## Arabidopsis thaliana PPRD2 – Polyprenal reductase 2

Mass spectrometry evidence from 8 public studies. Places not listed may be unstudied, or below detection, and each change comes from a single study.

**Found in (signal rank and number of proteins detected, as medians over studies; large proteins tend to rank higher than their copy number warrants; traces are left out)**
- root: no. 2800 of 6600 (5 studies, 2000 to 4200)
- cell suspension culture: no. 2800 of 4800 (1 study)
- seed: no. 4100 of 7800 (1 study)

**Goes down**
- Arabidopsis thaliana plants; nitrogen starvation vs control with nitrogen, in atg7 knockout: 3.2× (n=4)